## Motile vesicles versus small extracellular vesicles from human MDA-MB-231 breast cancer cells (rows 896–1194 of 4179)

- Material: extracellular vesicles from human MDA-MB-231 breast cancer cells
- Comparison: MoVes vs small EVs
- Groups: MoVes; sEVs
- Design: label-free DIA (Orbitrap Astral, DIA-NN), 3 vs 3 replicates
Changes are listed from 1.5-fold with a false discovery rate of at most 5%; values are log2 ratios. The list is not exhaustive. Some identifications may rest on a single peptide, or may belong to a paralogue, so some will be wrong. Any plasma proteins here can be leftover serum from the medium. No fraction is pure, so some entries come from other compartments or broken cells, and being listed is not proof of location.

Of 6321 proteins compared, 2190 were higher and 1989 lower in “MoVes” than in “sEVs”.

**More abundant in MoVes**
Symbol	Accession	Name	Log2 ratio
MRPS16	Q9Y3D3	Small ribosomal subunit protein bS16m	+5.3
P4HB	P07237	Protein disulfide-isomerase	+5.3
HSD17B4	P51659	Peroxisomal multifunctional enzyme type 2	+5.3
AMFR	Q9UKV5	E3 ubiquitin-protein ligase AMFR	+5.3
CERS6	Q6ZMG9	Ceramide synthase 6	+5.3
PIGK	Q92643	GPI-anchor transamidase	+5.3
RPN1	P04843	Dolichyl-diphosphooligosaccharide--protein glycosyltransferase subunit 1	+5.3
MRPL20	Q9BYC9	Large ribosomal subunit protein bL20m	+5.3
ALDH18A1	P54886	Delta-1-pyrroline-5-carboxylate synthase	+5.3
TXNDC5	Q8NBS9	Thioredoxin domain-containing protein 5	+5.2
TXNDC12	O95881	Thioredoxin domain-containing protein 12	+5.2
SIGMAR1	Q99720	Sigma non-opioid intracellular receptor 1	+5.2
PTCD1	O75127	Pentatricopeptide repeat-containing protein 1, mitochondrial	+5.2
CEP290	O15078	Centrosomal protein of 290 kDa	+5.2
ACAD9	Q9H845	Complex I assembly factor ACAD9, mitochondrial	+5.2
MRPL38	Q96DV4	Large ribosomal subunit protein mL38	+5.2
TMEM68	Q96MH6	DGAT1/2-independent enzyme synthesizing storage lipids	+5.2
CKAP4	Q07065	Cytoskeleton-associated protein 4	+5.2
MRPL19	P49406	Large ribosomal subunit protein bL19m	+5.2
NOMO2	Q5JPE7	BOS complex subunit NOMO2	+5.2
ATPAF1	Q5TC12	ATP synthase mitochondrial F1 complex assembly factor 1	+5.2
CLN6	Q9NWW5	Ceroid-lipofuscinosis neuronal protein 6	+5.2
SDHA	P31040	Succinate dehydrogenase [ubiquinone] flavoprotein subunit, mitochondrial	+5.2
TMBIM6	P55061	Bax inhibitor 1	+5.2
ALDH2	P05091	Aldehyde dehydrogenase, mitochondrial	+5.2
SCP2	P22307	Sterol carrier protein 2	+5.2
LACTB	P83111	Serine beta-lactamase-like protein LACTB, mitochondrial	+5.2
ECI2	O75521	Enoyl-CoA delta isomerase 2	+5.2
TMEM70	Q9BUB7	Transmembrane protein 70, mitochondrial	+5.2
NDUFA6	P56556	NADH dehydrogenase [ubiquinone] 1 alpha subcomplex subunit 6	+5.1
PDHX	O00330	Pyruvate dehydrogenase protein X component, mitochondrial	+5.1
BCKDHA	P12694	2-oxoisovalerate dehydrogenase subunit alpha, mitochondrial	+5.1
CANX	P27824	Calnexin	+5.1
FKBP11	Q9NYL4	Peptidyl-prolyl cis-trans isomerase FKBP11	+5.1
HTRA2	O43464	Serine protease HTRA2, mitochondrial	+5.1
DLAT	P10515	Dihydrolipoyllysine-residue acetyltransferase component of pyruvate dehydrogenase complex, mitochondrial	+5.1
MTPAP	Q9NVV4	Poly(A) RNA polymerase, mitochondrial	+5.1
AK3	Q9UIJ7	GTP:AMP phosphotransferase AK3, mitochondrial	+5.1
MRPL53	Q96EL3	Large ribosomal subunit protein mL53	+5.1
NDUFV1	P49821	NADH dehydrogenase [ubiquinone] flavoprotein 1, mitochondrial	+5.1
PRDX4	Q13162	Peroxiredoxin-4	+5.1
MRPL45	Q9BRJ2	Large ribosomal subunit protein mL45	+5.1
TOR1AIP1	Q5JTV8	Torsin-1A-interacting protein 1	+5.1
GRPEL2	Q8TAA5	GrpE protein homolog 2, mitochondrial	+5.1
TMEM41B	Q5BJD5	Transmembrane protein 41B	+5.1
CISD2	Q8N5K1	CDGSH iron-sulfur domain-containing protein 2	+5.1
SUCLG2	Q96I99	Succinate--CoA ligase [GDP-forming] subunit beta, mitochondrial	+5.1
CERS2	Q96G23	Ceramide synthase 2	+5.1
TRAM1	Q15629	Translocating chain-associated membrane protein 1	+5.1
TACO1	Q9BSH4	Translational activator of cytochrome c oxidase 1	+5.1
MRPL1	Q9BYD6	Large ribosomal subunit protein uL1m	+5.1
MTHFD2	P13995	Bifunctional methylenetetrahydrofolate dehydrogenase/cyclohydrolase, mitochondrial	+5.1
PIGU	Q9H490	GPI-anchor transamidase component PIGU	+5.1
EMC3	Q9P0I2	ER membrane protein complex subunit 3	+5.1
MRPS25	P82663	Small ribosomal subunit protein mS25	+5.1
APMAP	Q9HDC9	Adipocyte plasma membrane-associated protein	+5.1
FH	P07954	Fumarate hydratase, mitochondrial	+5.1
MRPL58	Q14197	Large ribosomal subunit protein mL62	+5.1
MRPS2	Q9Y399	Small ribosomal subunit protein uS2m	+5.1
AIFM1	O95831	Apoptosis-inducing factor 1, mitochondrial	+5.1
HM13	Q8TCT9	Signal peptide peptidase	+5.0
LBR	Q14739	Delta(14)-sterol reductase LBR	+5.0
PGAM5	Q96HS1	Serine/threonine-protein phosphatase PGAM5, mitochondrial	+5.0
PDF	Q9HBH1	Peptide deformylase, mitochondrial	+5.0
DMAC2L	Q99766	ATP synthase subunit s, mitochondrial	+5.0
ALG12	Q9BV10	Dol-P-Man:Man(7)GlcNAc(2)-PP-Dol alpha-1,6-mannosyltransferase	+5.0
POLRMT	O00411	DNA-directed RNA polymerase, mitochondrial	+5.0
MRM3	Q9HC36	rRNA methyltransferase 3, mitochondrial	+5.0
CLCC1	Q96S66	Chloride channel CLIC-like protein 1	+5.0
MRPS5	P82675	Small ribosomal subunit protein uS5m	+5.0
PCBD2	Q9H0N5	Pterin-4-alpha-carbinolamine dehydratase 2	+5.0
MFSD10	Q14728	Major facilitator superfamily domain-containing protein 10	+5.0
ADPGK	Q9BRR6	ADP-dependent glucokinase	+5.0
EBP	Q15125	3-beta-hydroxysteroid-Delta(8),Delta(7)-isomerase	+5.0
KRTCAP2	Q8N6L1	Dolichyl-diphosphooligosaccharide--protein glycosyltransferase subunit KCP2	+5.0
POFUT1	Q9H488	GDP-fucose protein O-fucosyltransferase 1	+5.0
TRMT10C	Q7L0Y3	tRNA methyltransferase 10 homolog C	+5.0
MRPS23	Q9Y3D9	Small ribosomal subunit protein mS23	+5.0
NDUFA12	Q9UI09	NADH dehydrogenase [ubiquinone] 1 alpha subcomplex subunit 12	+5.0
FMC1	Q96HJ9	Protein FMC1 homolog	+5.0
ACOT9	Q9Y305	Acyl-coenzyme A thioesterase 9, mitochondrial	+4.9
MRRF	Q96E11	Ribosome-recycling factor, mitochondrial	+4.9
MRPS26	Q9BYN8	Small ribosomal subunit protein mS26	+4.9
MTHFD1L	Q6UB35	Monofunctional C1-tetrahydrofolate synthase, mitochondrial	+4.9
MRPS11	P82912	Small ribosomal subunit protein uS11m	+4.9
TMEM256	Q8N2U0	Transmembrane protein 256	+4.9
ALG9	Q9H6U8	Alpha-1,2-mannosyltransferase ALG9	+4.9
MRPL42	Q9Y6G3	Large ribosomal subunit protein mL42	+4.9
SMIM12	Q96EX1	Small integral membrane protein 12	+4.9
CMC2	Q9NRP2	COX assembly mitochondrial protein 2 homolog	+4.9
ISCU	Q9H1K1	Iron-sulfur cluster assembly enzyme ISCU	+4.9
SLC35B1	P78383	Solute carrier family 35 member B1	+4.9
AGPAT3	Q9NRZ7	1-acyl-sn-glycerol-3-phosphate acyltransferase gamma	+4.9
G6PC3	Q9BUM1	Glucose-6-phosphatase 3	+4.9
NLRX1	Q86UT6	NLR family member X1	+4.9
MRPS34	P82930	Small ribosomal subunit protein mS34	+4.8
TLCD1	Q96CP7	TLC domain-containing protein 1	+4.8
MYH4	Q9Y623	Myosin-4	+4.8
MGST1	P10620	Microsomal glutathione S-transferase 1	+4.8
SUCLG1	P53597	Succinate--CoA ligase [ADP/GDP-forming] subunit alpha, mitochondrial	+4.8
SOAT1	P35610	Sterol O-acyltransferase 1	+4.8
TMCO1	Q9UM00	Calcium load-activated calcium channel	+4.8
MRPS10	P82664	Small ribosomal subunit protein uS10m	+4.8
MRPL24	Q96A35	Large ribosomal subunit protein uL24m	+4.8
PGRMC1	O00264	Membrane-associated progesterone receptor component 1	+4.8
PYCR1	P32322	Pyrroline-5-carboxylate reductase 1, mitochondrial	+4.8
GLS	O94925	Glutaminase kidney isoform, mitochondrial	+4.8
MICU1	Q9BPX6	Calcium uptake protein 1, mitochondrial	+4.8
PNPT1	Q8TCS8	Polyribonucleotide nucleotidyltransferase 1, mitochondrial	+4.8
NDUFC2	O95298	NADH dehydrogenase [ubiquinone] 1 subunit C2	+4.8
ALG8	Q9BVK2	Dolichyl pyrophosphate Glc1Man9GlcNAc2 alpha-1,3-glucosyltransferase	+4.8
PRC1	O43663	Protein regulator of cytokinesis 1	+4.8
MRM1	Q6IN84	rRNA methyltransferase 1, mitochondrial	+4.8
MBOAT7	Q96N66	Membrane-bound acylglycerophosphatidylinositol O-acyltransferase MBOAT7	+4.8
RFT1	Q96AA3	Man(5)GlcNAc(2)-PP-dolichol translocation protein RFT1	+4.8
ERAP1	Q9NZ08	Endoplasmic reticulum aminopeptidase 1	+4.7
CLGN	O14967	Calmegin	+4.7
CCDC47	Q96A33	PAT complex subunit CCDC47	+4.7
HSD17B10	Q99714	3-hydroxyacyl-CoA dehydrogenase type-2	+4.7
ERAL1	O75616	GTPase Era, mitochondrial	+4.7
MAL2	Q969L2	Protein MAL2	+4.7
LMBR1	Q8WVP7	Limb region 1 protein homolog	+4.7
TUSC3	Q13454	Dolichyl-diphosphooligosaccharide--protein glycosyltransferase subunit TUSC3	+4.7
TBRG4	Q969Z0	FAST kinase domain-containing protein 4	+4.7
WARS2	Q9UGM6	Tryptophan--tRNA ligase, mitochondrial	+4.7
ERO1A	Q96HE7	ERO1-like protein alpha	+4.7
COQ9	O75208	Ubiquinone biosynthesis protein COQ9, mitochondrial	+4.7
DEGS1	O15121	Sphingolipid delta(4)-desaturase DES1	+4.7
MLEC	Q14165	Malectin	+4.7
SPCS1	Q9Y6A9	Signal peptidase complex subunit 1	+4.7
POLG	P54098	DNA polymerase subunit gamma-1	+4.7
ERLEC1	Q96DZ1	Endoplasmic reticulum lectin 1	+4.6
SEC62	Q99442	Translocation protein SEC62	+4.6
NFS1	Q9Y697	Cysteine desulfurase	+4.6
POLG2	Q9UHN1	DNA polymerase subunit gamma-2	+4.6
MRPL39	Q9NYK5	Large ribosomal subunit protein mL39	+4.6
COQ10B	Q9H8M1	Coenzyme Q-binding protein COQ10 homolog B, mitochondrial	+4.6
ATP2A2	P16615	Sarcoplasmic/endoplasmic reticulum calcium ATPase 2	+4.6
FASTKD2	Q9NYY8	FAST kinase domain-containing protein 2, mitochondrial	+4.6
TMEM120A	Q9BXJ8	Transmembrane protein 120A	+4.6
MRPL48	Q96GC5	Large ribosomal subunit protein mL48	+4.6
NDUFAF3	Q9BU61	NADH dehydrogenase [ubiquinone] 1 alpha subcomplex assembly factor 3	+4.6
SSR4	P51571	Translocon-associated protein subunit delta	+4.6
GSTK1	Q9Y2Q3	Glutathione S-transferase kappa 1	+4.6
DPY19L3	Q6ZPD9	Protein C-mannosyl-transferase DPY19L3	+4.6
OXA1L	Q15070	Mitochondrial inner membrane protein OXA1L	+4.6
SUMF2	Q8NBJ7	Inactive C-alpha-formylglycine-generating enzyme 2	+4.6
GK	P32189	Glycerol kinase	+4.6
RCE1	Q9Y256	CAAX prenyl protease 2	+4.6

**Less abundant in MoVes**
Gene	Protein id	Protein name	Log2 ratio
MDC1	Q14676	Mediator of DNA damage checkpoint protein 1	-2.3
TRA2A	Q13595	Transformer-2 protein homolog alpha	-2.3
GPN3	Q9UHW5	GPN-loop GTPase 3	-2.3
ZFPL1	O95159	Zinc finger protein-like 1	-2.3
PLEKHB2	Q96CS7	Pleckstrin homology domain-containing family B member 2	-2.3
HEG1	Q9ULI3	Protein HEG homolog 1	-2.3
PMS2P11	Q13670	Putative postmeiotic segregation increased 2-like protein 11	-2.3
CTTNBP2NL	Q9P2B4	CTTNBP2 N-terminal-like protein	-2.3
WDR75	Q8IWA0	WD repeat-containing protein 75	-2.3
TENM3	Q9P273	Teneurin-3	-2.3
F9	P00740	Coagulation factor IX	-2.3
NCBP2	P52298	Nuclear cap-binding protein subunit 2	-2.3
ALDH1L1	O75891	Cytosolic 10-formyltetrahydrofolate dehydrogenase	-2.3
HNRNPC	P07910	Heterogeneous nuclear ribonucleoproteins C1/C2	-2.3
HNRNPU	Q00839	Heterogeneous nuclear ribonucleoprotein U	-2.3
P2RY2	P41231	P2Y purinoceptor 2	-2.3
AFG2B	Q9BVQ7	ATPase family gene 2 protein homolog B	-2.3
DDX17	Q92841	Probable ATP-dependent RNA helicase DDX17	-2.3
PHIP	Q8WWQ0	PH-interacting protein	-2.3
EPRS1	P07814	Bifunctional glutamate/proline--tRNA ligase	-2.3
SENP3	Q9H4L4	Sentrin-specific protease 3	-2.3
TMC8	Q8IU68	Transmembrane channel-like protein 8	-2.2
VAMP7	P51809	Vesicle-associated membrane protein 7	-2.2
CSTF2	P33240	Cleavage stimulation factor subunit 2	-2.2
YBX1	P67809	Y-box-binding protein 1	-2.2
RAB9A	P51151	Ras-related protein Rab-9A	-2.2
PGK2	P07205	Phosphoglycerate kinase 2	-2.2
KHSRP	Q92945	Far upstream element-binding protein 2	-2.2
XRN2	Q9H0D6	5'-3' exoribonuclease 2	-2.2
RCC2	Q9P258	Protein RCC2	-2.2
PCDHGC3	Q9UN70	Protocadherin gamma-C3	-2.2
U2AF2	P26368	Splicing factor U2AF 65 kDa subunit	-2.2
NLE1	Q9NVX2	Notchless protein homolog 1	-2.2
ATM	Q13315	Serine-protein kinase ATM	-2.2
DIP2B	Q9P265	Disco-interacting protein 2 homolog B	-2.2
SMARCA2	P51531	SWI/SNF-related matrix-associated actin-dependent regulator of chromatin subfamily A member 2	-2.2
PRPF31	Q8WWY3	U4/U6 small nuclear ribonucleoprotein Prp31	-2.2
DARS1	P14868	Aspartate--tRNA ligase, cytoplasmic	-2.2
LRSAM1	Q6UWE0	E3 ubiquitin-protein ligase LRSAM1	-2.2
SNX11	Q9Y5W9	Sorting nexin-11	-2.2
KDM1A	O60341	Lysine-specific histone demethylase 1A	-2.2
VIRMA	Q69YN4	Protein virilizer homolog	-2.2
FNIP1	Q8TF40	Folliculin-interacting protein 1	-2.2
CORO2A	Q92828	Coronin-2A	-2.2
MACO1	Q8N5G2	Macoilin	-2.2
DCUN1D5	Q9BTE7	DCN1-like protein 5	-2.2
CCBE1	Q6UXH8	Collagen and calcium-binding EGF domain-containing protein 1	-2.2
CRISPLD2	Q9H0B8	Cysteine-rich secretory protein LCCL domain-containing 2	-2.2
RTCB	Q9Y3I0	RNA-splicing ligase RtcB homolog	-2.2
SMCHD1	A6NHR9	Structural maintenance of chromosomes flexible hinge domain-containing protein 1	-2.2
SF3A1	Q15459	Splicing factor 3A subunit 1	-2.2
RAN	P62826	GTP-binding nuclear protein Ran	-2.2
ATR	Q13535	Serine/threonine-protein kinase ATR	-2.2
UTP4	Q969X6	U3 small nucleolar RNA-associated protein 4 homolog	-2.2
ULK3	Q6PHR2	Serine/threonine-protein kinase ULK3	-2.2
FASN	P49327	Fatty acid synthase	-2.2
SRRM1	Q8IYB3	Serine/arginine repetitive matrix protein 1	-2.2
LUC7L2	Q9Y383	Putative RNA-binding protein Luc7-like 2	-2.2
SNRNP70	P08621	U1 small nuclear ribonucleoprotein 70 kDa	-2.2
COL4A2	P08572	Collagen alpha-2(IV) chain	-2.2
HNRNPL	P14866	Heterogeneous nuclear ribonucleoprotein L	-2.2
SRSF9	Q13242	Serine/arginine-rich splicing factor 9	-2.1
TOP2A	P11388	DNA topoisomerase 2-alpha	-2.1
SUPT5H	O00267	Transcription elongation factor SPT5	-2.1
DDX5	P17844	Probable ATP-dependent RNA helicase DDX5	-2.1
CHMP1B	Q7LBR1	Charged multivesicular body protein 1b	-2.1
PRP4K	Q13523	Serine/threonine-protein kinase PRP4 homolog	-2.1
WDR18	Q9BV38	WD repeat-containing protein 18	-2.1
HERC2	O95714	E3 ubiquitin-protein ligase HERC2	-2.1
FAM171A1	Q5VUB5	Protein FAM171A1	-2.1
TMEM179B	Q7Z7N9	Transmembrane protein 179B	-2.1
BMPER	Q8N8U9	BMP-binding endothelial regulator protein	-2.1
AKAP9	Q99996	A-kinase anchor protein 9	-2.1
NONO	Q15233	Non-POU domain-containing octamer-binding protein	-2.1
TSKU	Q8WUA8	Tsukushi	-2.1
RAB7A	P51149	Ras-related protein Rab-7a	-2.1
STX6	O43752	Syntaxin-6	-2.1
NUMBL	Q9Y6R0	Numb-like protein	-2.1
FERMT3	Q86UX7	Fermitin family homolog 3	-2.1
RBBP7	Q16576	Histone-binding protein RBBP7	-2.1
ANGPTL2	Q9UKU9	Angiopoietin-related protein 2	-2.1
BACC1	Q8IXM2	BPTF-associated chromatin complex component 1	-2.1
FN3KRP	Q9HA64	Ketosamine-3-kinase	-2.1
SNRPB	P14678	Small nuclear ribonucleoprotein-associated proteins B and B'	-2.1
SGK3	Q96BR1	Serine/threonine-protein kinase Sgk3	-2.1
PCOLCE	Q15113	Procollagen C-endopeptidase enhancer 1	-2.1
COL6A2	P12110	Collagen alpha-2(VI) chain	-2.1
ANP32E	Q9BTT0	Acidic leucine-rich nuclear phosphoprotein 32 family member E	-2.1
PLRG1	O43660	Pleiotropic regulator 1	-2.1
NEDD1	Q8NHV4	Protein NEDD1	-2.1
NXF1	Q9UBU9	Nuclear RNA export factor 1	-2.1
PXDN	Q92626	Peroxidasin homolog	-2.1
SAFB	Q15424	Scaffold attachment factor B1	-2.1
CRYAB	P02511	Alpha-crystallin B chain	-2.1
PDS5B	Q9NTI5	Sister chromatid cohesion protein PDS5 homolog B	-2.1
RNF19A	Q9NV58	E3 ubiquitin-protein ligase RNF19A	-2.1
SFPQ	P23246	Splicing factor, proline- and glutamine-rich	-2.1
RBMX	P38159	RNA-binding motif protein, X chromosome	-2.1
WDR82	Q6UXN9	WD repeat-containing protein 82	-2.1
PCSK9	Q8NBP7	Proprotein convertase subtilisin/kexin type 9	-2.1
PAPSS2	O95340	Bifunctional 3'-phosphoadenosine 5'-phosphosulfate synthase 2	-2.1
DHDDS	Q86SQ9	Dehydrodolichyl diphosphate synthase complex subunit DHDDS	-2.1
SNX33	Q8WV41	Sorting nexin-33	-2.1
DIS3	Q9Y2L1	Exosome complex exonuclease RRP44	-2.1
HNRNPA0	Q13151	Heterogeneous nuclear ribonucleoprotein A0	-2.1
F13A1	P00488	Coagulation factor XIII A chain	-2.0
HNRNPUL1	Q9BUJ2	Heterogeneous nuclear ribonucleoprotein U-like protein 1	-2.0
MSH6	P52701	DNA mismatch repair protein Msh6	-2.0
FUBP1	Q96AE4	Far upstream element-binding protein 1	-2.0
U2SURP	O15042	U2 snRNP-associated SURP motif-containing protein	-2.0
NUP43	Q8NFH3	Nucleoporin Nup43	-2.0
BANF1	O75531	Barrier-to-autointegration factor	-2.0
LAPTM5	Q13571	Lysosomal-associated transmembrane protein 5	-2.0
EXOSC4	Q9NPD3	Exosome complex component RRP41	-2.0
STX7	O15400	Syntaxin-7	-2.0
ARRDC3	Q96B67	Arrestin domain-containing protein 3	-2.0
CDC40	O60508	Pre-mRNA-processing factor 17	-2.0
CHTF18	Q8WVB6	Chromosome transmission fidelity protein 18 homolog	-2.0
UBR5	O95071	E3 ubiquitin-protein ligase UBR5	-2.0
HNRNPH2	P55795	Heterogeneous nuclear ribonucleoprotein H2	-2.0
TMPO	P42166	Lamina-associated polypeptide 2, isoform alpha	-2.0
MAPK8	P45983	Mitogen-activated protein kinase 8	-2.0
VTI1A	Q96AJ9	Vesicle transport through interaction with t-SNAREs homolog 1A	-2.0
TRIM14	Q14142	Tripartite motif-containing protein 14	-2.0
CLDN7	O95471	Claudin-7	-2.0
CMTR1	Q8N1G2	Cap-specific mRNA (nucleoside-2'-O-)-methyltransferase 1	-2.0
JPT1	Q9UK76	Jupiter microtubule associated homolog 1	-2.0
EWSR1	Q01844	RNA-binding protein EWS	-2.0
ALDH1A1	P00352	Aldehyde dehydrogenase 1A1	-2.0
MBP	P02686	Myelin basic protein	-2.0
SMC6	Q96SB8	Structural maintenance of chromosomes protein 6	-2.0
RPP30	P78346	Ribonuclease P protein subunit p30	-2.0
DNAAF10	Q96MX6	Dynein axonemal assembly factor 10	-2.0
FN3K	Q9H479	Fructosamine-3-kinase	-2.0
LUC7L3	O95232	Luc7-like protein 3	-2.0
BAZ1B	Q9UIG0	Tyrosine-protein kinase BAZ1B	-2.0
IARS1	P41252	Isoleucine--tRNA ligase, cytoplasmic	-2.0
VTI1B	Q9UEU0	Vesicle transport through interaction with t-SNAREs homolog 1B	-2.0
FLCN	Q8NFG4	Folliculin	-2.0
NOP56	O00567	Nucleolar protein 56	-2.0
NMT1	P30419	Glycylpeptide N-tetradecanoyltransferase 1	-2.0
NUMA1	Q14980	Nuclear mitotic apparatus protein 1	-2.0
PPP4R3A	Q6IN85	Serine/threonine-protein phosphatase 4 regulatory subunit 3A	-2.0
WNT5B	Q9H1J7	Protein Wnt-5b	-2.0
PDGFC	Q9NRA1	Platelet-derived growth factor C	-2.0
TGFBRAP1	Q8WUH2	Transforming growth factor-beta receptor-associated protein 1	-2.0
MREG	Q8N565	Melanoregulin	-2.0
VARS1	P26640	Valine--tRNA ligase	-2.0
CHLSN	Q9BRJ6	Protein cholesin	-2.0
SYT2	Q8N9I0	Synaptotagmin-2	-2.0